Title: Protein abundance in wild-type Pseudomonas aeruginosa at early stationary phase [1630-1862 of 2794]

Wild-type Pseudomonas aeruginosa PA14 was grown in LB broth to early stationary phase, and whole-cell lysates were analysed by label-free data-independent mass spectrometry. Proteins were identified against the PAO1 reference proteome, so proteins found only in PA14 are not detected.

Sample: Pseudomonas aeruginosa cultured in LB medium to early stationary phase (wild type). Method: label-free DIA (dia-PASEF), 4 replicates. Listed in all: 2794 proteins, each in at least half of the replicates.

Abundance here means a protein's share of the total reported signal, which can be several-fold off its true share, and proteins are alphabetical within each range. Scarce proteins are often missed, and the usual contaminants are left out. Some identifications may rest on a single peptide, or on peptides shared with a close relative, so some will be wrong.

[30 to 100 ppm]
Symbol	Accession	Protein name
aceK	Q9I3W8	Isocitrate dehydrogenase kinase/phosphatase
amgS	Q9HTZ0	histidine kinase
amiB	Q51416	ATP-dependent protease ATP-binding subunit-like protein AmiB
ampD	G3XCW9	1,6-anhydro-N-acetylmuramyl-L-alanine amidase AmpD
anr	P23926	Transcriptional activator protein anr
argP	Q9HW38	HTH-type transcriptional regulator ArgP
argR	G3XCU2	HTH-type transcriptional regulator ArgR
arnA	Q9HY63	Bifunctional polymyxin resistance protein ArnA
atuH	Q9HZV4	Very-long chain acyl-CoA synthetase
bauR	Q9I6Z9	HTH-type transcriptional activator BauR
bioF	Q9I617	8-amino-7-oxononanoate synthase
braG	P21630	High-affinity branched-chain amino acid transport ATP-binding protein BraG
carR	Q9I0I1	Response regulator protein CarR
cc4	P00106	Cytochrome c4
ccmD	Q9I3N4	Heme exporter protein D
clpS	Q9I0L7	ATP-dependent Clp protease adapter protein ClpS
cmk	Q9HZ70	Cytidylate kinase
coaX	Q9HWC1	Type III pantothenate kinase
cobH	Q9HZU2	Precorrin-8X methylmutase
cobI	Q9HZU3	Precorrin-2 C(20)-methyltransferase
cobL	Q9HZU0	Precorrin-6Y C(5,15)-methyltransferase [decarboxylating]
crfX	Q9I2W6	CrfX protein
csd	Q9HXX3	Probable cysteine desulfurase
cysQ	Q9HU14	3'(2'),5'-bisphosphate nucleotidase CysQ
dht	Q9I676	D-hydantoinase/dihydropyrimidinase
dinG	Q9I4S9	ATP-dependent DNA helicase DinG
dsbC	G3XD17	Thiol:disulfide interchange protein
dusA	Q9I048	tRNA-dihydrouridine(20/20a) synthase
eutB	Q9HX03	Ethanolamine ammonia-lyase large subunit
exsA	P26993	HTH-type transcriptional regulator ExsA
exsE	Q9I322	Type III secretion regulatory protein ExsE
fabH	Q9HYR2	Beta-ketoacyl-[acyl-carrier-protein] synthase III
fdhE	Q9HV00	Protein FdhE homolog
fdnH	Q9HUZ8	Formate dehydrogenase iron-sulfur subunit
fleR	Q9I4N3	Response regulator protein FleR
flgI	Q9I4P5	Flagellar P-ring protein
flgM	Q9HYP5	Negative regulator of flagellin synthesis
fliD	Q9K3C5	B-type flagellar hook-associated protein 2
fruK	Q9HY56	Phosphofructokinase
ftsY	Q9I6C1	Signal recognition particle receptor FtsY
gacS	G3XD98	histidine kinase
gcvP2	Q9HTX7	Glycine dehydrogenase (decarboxylating) 2
greB	Q9HZY5	Transcription elongation factor GreB
halS	Q9I3S9	Putative AHL lactonase
hchA	Q9I4K0	Protein/nucleic acid deglycase HchA
hisC2	Q9HZ68	Histidinol-phosphate aminotransferase 2
hscB	Q9HXJ1	Co-chaperone protein HscB homolog
hutH	Q9HU85	Histidine ammonia-lyase
katE	Q9I1W8	Catalase HPII
kefB	Q9I4D1	Glutathione-regulated potassium-efflux system protein KefB
lipB	Q9X6V9	Octanoyltransferase
lnt	Q9ZI86	Apolipoprotein N-acyltransferase
mcpK	Q9HUB1	Methyl-accepting chemotaxis protein McpK
miaA	Q9HUL9	tRNA dimethylallyltransferase
mifR	Q9HT62	MifR
moeB	Q9HVC9	Molybdopterin biosynthesis MoeB protein
morB	Q9HZR5	Morphinone reductase
murI	Q9HVD0	Glutamate racemase
mvfR	Q9I4X0	Multiple virulence factor regulator MvfR
nosF	Q9HYL0	NosF protein
np20	Q9HT74	Transcriptional regulator np20
nth	Q9HYB4	Endonuclease III
PA0027	Q9I7A3	PpiC domain-containing protein
PA0040	Q9I792	POTRA domain-containing protein
PA0070	Q9I762	Glycine zipper domain-containing protein
PA0179	Q9I6V3	Probable two-component response regulator
PA0181	Q9I6V1	Probable transcriptional regulator
PA0221	Q9I6R7	Probable aminotransferase
PA0277	Q9I6L3	Peptidase M48 domain-containing protein
PA0309	Q9I6I2	DUF2059 domain-containing protein
PA0314	Q9I6H7	L-cysteine transporter of ABC system FliY
PA0344	Q9I6E9	G domain-containing protein
PA0351	Q9I6E2	Phosphoesterase
PA0422	Q9I691	Cytochrome b561 bacterial/Ni-hydrogenase domain-containing protein
PA0484	Q9I634	Glycine cleavage system transcriptional repressor
PA0487	Q9I631	Probable molybdenum transport regulator
PA0540	Q9I5Z6	MAPEG family protein
PA0549	Q9I5Y7	Uncharacterized protein
PA0560	Q9I5X6	YgjP-like metallopeptidase domain-containing protein
PA0622	G3XD39	Probable bacteriophage protein
PA0657	Q9I5R4	Uncharacterized AAA domain-containing protein ycf46
PA0660	Q9I5R1	Nitronate monooxygenase domain-containing protein
PA0793	Q9I5E5	2-methylaconitate cis-trans isomerase PrpF
PA0804	Q9I5D4	Probable oxidoreductase
PA0938	Q9I520	Chain-length determining protein
PA0940	Q9I518	DUF2024 family protein
PA1009	Q9I4W4	Glycine cleavage system transcriptional repressor
PA1015	Q9I4V8	Probable transcriptional regulator
PA1075	Q9I4Q4	DUF2288 domain-containing protein
PA1090	Q9I4N9	MobA-like NTP transferase domain-containing protein
PA1116	Q9I4L9	S1 motif domain-containing protein
PA1164	Q9I4H3	THIF-type NAD/FAD binding fold domain-containing protein
PA1287	Q9I457	Glutathione peroxidase
PA1335	Q9I409	Probable two-component response regulator
PA1340	Q9I404	Amino acid ABC transporter membrane protein
PA1359	Q9I3Y5	Probable transcriptional regulator
PA1516	Q9I3J7	2-oxo-4-hydroxy-4-carboxy-5-ureidoimidazoline decarboxylase
PA1667	Q9I358	Type VI secretion system baseplate subunit TssK
PA1677	Q9I348	Isochorismatase-like domain-containing protein
PA1729	Q9I308	Glutamine amidotransferase domain-containing protein
PA1730	Q9I307	Circularly permuted ATP-grasp type 2 domain-containing protein
PA1767	Q9I2X2	Inactive transglutaminase fused to 7 transmembrane helices
PA1809	Q9I2T5	Probable permease of ABC transporter
PA1833	Q9I2R2	Probable oxidoreductase
PA1880	Q9I2L7	Probable oxidoreductase
PA2056	Q9I259	Probable transcriptional regulator
PA2063	Q9I252	Tle1 phospholipase domain-containing protein
PA2126	Q9I1Y9	ParB/Sulfiredoxin domain-containing protein
PA2173	Q9I1U2	DUF2892 domain-containing protein
PA2206	Q9I1R1	Probable transcriptional regulator
PA2544	Q9I0U0	N-acetyltransferase domain-containing protein
PA2555	Q9I0S9	Probable AMP-binding enzyme
PA2557	Q9I0S7	Probable AMP-binding enzyme
PA2665	Q9I0H3	Probable transcriptional regulator
PA2725	Q9I0B7	Probable chaperone
PA2754	Q9I089	DUF883 domain-containing protein
PA2764	Q9I079	AB hydrolase-1 domain-containing protein
PA2824	Q9I019	histidine kinase
PA2828	Q9I015	alanine transaminase
PA2857	Q9HZY7	Probable ATP-binding component of ABC transporter
PA2864	Q9HZY2	DoxX family protein
PA2897	Q9HZV0	Probable transcriptional regulator
PA2920	Q9HZS7	Probable chemotaxis transducer
PA2922	Q9HZS5	Probable hydrolase
PA2946	Q9HZQ1	Cobalt transporter
PA2973	Q9HZN1	Probable peptidase
PA2974	Q9HZN0	Probable hydrolase
PA2988	Q9HZL6	Lipoprotein-releasing ABC transporter permease subunit
PA3040	Q9HZG8	DUF883 domain-containing protein
PA3135	Q9HZ90	Probable transcriptional regulator
PA3173	Q9HZ61	Probable short-chain dehydrogenase
PA3189	Q9HZ49	Probable permease of ABC sugar transporter
PA3203	Q9HZ37	Translation initiation factor 2 (IF-2, GTPase)
PA3205	Q9HZ35	LTXXQ domain protein
PA3281	Q9HYW2	DoxX family protein
PA3435	Q9HYH1	Uncharacterized protein PA3435
PA3465	Q9HYE1	Major facilitator superfamily (MFS) profile domain-containing protein
PA3520	Q9HY89	HMA domain-containing protein
PA3533	Q9HY77	Glutaredoxin
PA3539	Q9HY72	UPF0246 protein PA3539
PA3575	Q9HY45	Cytochrome b561 bacterial/Ni-hydrogenase domain-containing protein
PA3580	G3XCT4	Cys-tRNA(Pro)/Cys-tRNA(Cys) deacylase
PA3676	Q9HXW4	Probable Resistance-Nodulation-Cell Division (RND) efflux transporter
PA3677	Q9HXW3	Probable Resistance-Nodulation-Cell Division (RND) efflux membrane fusion protein
PA3682	Q9HXV8	Isocitrate lyase/phosphoenolpyruvate mutase family protein
PA3685	Q9HXV5	tRNA threonylcarbamoyladenosine biosynthesis protein TsaB
PA3739	Q9HXQ5	Probable sodium/hydrogen antiporter
PA3762	Q9HXN3	NGG1p interacting factor NIF3
PA3859	Q9HXE7	Carboxylesterase
PA3933	Q9HX83	Probable choline transporter
PA4026	Q9HX01	Probable acetyltransferase
PA4029	Q9HWZ8	VTT domain-containing protein
PA4058	Q9HWX0	Lipoprotein
PA4068	Q9HWW0	Probable epimerase
PA4121	Q9HWR0	Fumarylacetoacetase-like C-terminal domain-containing protein
PA4145	Q9HWN6	Probable transcriptional regulator
PA4318	Q9HW83	RDD domain-containing protein
PA4331	Q9HW70	Probable ferredoxin reductase
PA4375	Q9HW27	Probable Resistance-Nodulation-Cell Division (RND) efflux transporter
PA4387	Q9HW17	Membrane protein FxsA
PA4394	Q9HW12	Small-conductance mechanosensitive channel
PA4487	Q9HVT4	DUF2135 domain-containing protein
PA4520	Q9HVQ2	Probable chemotaxis transducer
PA4583	Q9HVK1	3'-phosphate/5'-hydroxy nucleic acid ligase
PA4604	Q9HVI5	CobW C-terminal domain-containing protein
PA4616	Q9HVH5	Probable c4-dicarboxylate-binding protein
PA4642	Q9HVF0	Aminopeptidase
PA4787	Q9HV21	Probable transcriptional regulator
PA4788	Q9HV20	MaoC-like domain-containing protein
PA4789	Q9HV19	Nucleotide pyrophosphohydrolase
PA4795	Q9HV13	Uncharacterized protein
PA4873	Q9HUU0	Probable heat-shock protein
PA4923	P48636	Cytokinin riboside 5'-monophosphate phosphoribohydrolase
PA4928	Q9HUN6	UPF0313 protein PA4928
PA4991	Q9HUH4	Probable FAD-dependent oxidoreductase PA4991
PA5008	G3XD48	Heptose kinase
PA5075	Q9HUA8	Probable permease of ABC transporter
PA5130	Q9HU54	Rhodanese domain-containing protein
PA5222	Q9HTW8	DUF4442 domain-containing protein
PA5228	Q9HTW2	5-formyltetrahydrofolate cyclo-ligase
PA5340	Q9HTL8	Lipoprotein
PA5362	Q9HTJ8	HlyC/CorC family transporter
PA5445	Q9HTC2	Probable coenzyme A transferase
PA5459	Q9HTB1	Methyltransferase type 11 domain-containing protein
PA5484	Q9HT87	histidine kinase
PA5488	Q9HT83	Endonuclease/exonuclease/phosphatase domain-containing protein
PA5519	Q9HT54	HotDog ACOT-type domain-containing protein
pchB	Q51507	Isochorismate pyruvate lyase
pcrH	Q9I325	Regulatory protein PcrH
pdxB	Q9I3W9	Erythronate-4-phosphate dehydrogenase
phaC2	G3XCZ9	Poly(3-hydroxyalkanoic acid) synthase 2
phhR	Q9I572	HTH-type transcriptional regulatory protein TyrR
pilC	P22609	Type IV pilus assembly protein PilC
pilM	G3XD28	Type IV pilus inner membrane component PilM
plsB	Q9HXW7	Glycerol-3-phosphate acyltransferase
pncB1	Q9HUP4	Nicotinate phosphoribosyltransferase 1
ppnP	Q9I3E3	Pyrimidine/purine nucleoside phosphorylase
pqqF	Q9I2D2	Coenzyme PQQ synthesis protein F
pscQ	Q9I333	Translocation protein in type III secretion
ptsH	Q9HVV2	Phosphocarrier protein HPr
ptxR	P72131	HTH-type transcriptional regulator PtxR
pxpA3	Q9HVR0	5-oxoprolinase subunit A 3
recF	Q9I7C3	DNA replication and repair protein RecF
recN	Q9HV41	DNA repair protein RecN
retS	Q9HUV7	histidine kinase
rimM	Q9HXQ0	Ribosome maturation factor RimM
rimP	Q9HV53	Ribosome maturation factor RimP
rlmD	Q9I525	23S rRNA (uracil(1939)-C(5))-methyltransferase RlmD
rlmH	Q9HX23	Ribosomal RNA large subunit methyltransferase H
rlmJ	Q9HUF0	Ribosomal RNA large subunit methyltransferase J
rluB	Q9HZ55	Ribosomal large subunit pseudouridine synthase B
rluE	Q9HX48	Ribosomal large subunit pseudouridine synthase E
rnfE	Q9HYB5	Ion-translocating oxidoreductase complex subunit E
rocA1	Q9HX68	Two-component response regulator RocA1
rsmG	Q9HT10	Ribosomal RNA small subunit methyltransferase G
spdH	Q9HXS8	Spermidine dehydrogenase, SpdH
spuA	Q9I6J4	Probable glutamine amidotransferase
sspA	Q9HVY7	Stringent starvation protein A
ssuD	Q9HYG2	Alkanesulfonate monooxygenase
tatA	Q9HUB5	Sec-independent protein translocase protein TatA
tlpQ	Q9I0I4	Methyl-accepting chemotaxis protein TlpQ
trhO	Q9I583	tRNA uridine(34) hydroxylase
trmA	Q9HV78	tRNA/tmRNA (uracil-C(5))-methyltransferase
truD	Q9HY04	tRNA pseudouridine synthase D
tse5	Q9I0F4	Toxin protein Tse5
tssK1	Q9I753	Type VI secretion system baseplate component TssK1
tusC	Q9I0N2	Protein TusC homolog
ubiA	Q9HTK0	4-hydroxybenzoate octaprenyltransferase
ubiC	Q9HTK1	Probable chorismate pyruvate-lyase
waaF	G3XD35	lipopolysaccharide heptosyltransferase II
waaG	Q9HUF6	UDP-glucose:(Heptosyl) LPS alpha 1,3-glucosyltransferase WaaG
wbpY	Q9HTB9	Glycosyltransferase WbpY
wspC	Q9HXT5	Probable biofilm formation methyltransferase WspC